# Glutamate dehydrogenase (NAD(P)(+)) (GLUD1) in Canis lupus

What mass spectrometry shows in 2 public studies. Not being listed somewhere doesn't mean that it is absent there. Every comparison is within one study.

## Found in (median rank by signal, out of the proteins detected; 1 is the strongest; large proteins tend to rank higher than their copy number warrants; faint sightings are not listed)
MDCK cells (Canis lupus familiaris with Influenza A virus); rank 66 of 1300 (1 study)
SI-6 cells (Canis lupus familiaris with Influenza A virus); rank 78 of 1300 (1 study)
endothelial colony-forming cells; rank 230 of 7200 (1 study)